A8K0T9 – F-actin-capping protein subunit alpha, Homo sapiens

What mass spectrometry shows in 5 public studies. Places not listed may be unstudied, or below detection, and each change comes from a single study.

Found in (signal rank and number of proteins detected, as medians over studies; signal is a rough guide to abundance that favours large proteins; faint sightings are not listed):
  coronary artery smooth muscle cells; #610 of 4000 (1 study)
  mitral valve; #520 of 780 (1 study)
  liver microtissues; #850 of 1300 (1 study)

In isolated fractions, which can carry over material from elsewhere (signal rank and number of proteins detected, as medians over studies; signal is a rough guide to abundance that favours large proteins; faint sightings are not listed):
  monocyte-derived macrophages, cell surface; #160 of 890 (1 study)
  RPE-1 cells, cell-derived extracellular matrix; #330 of 1200 (1 study)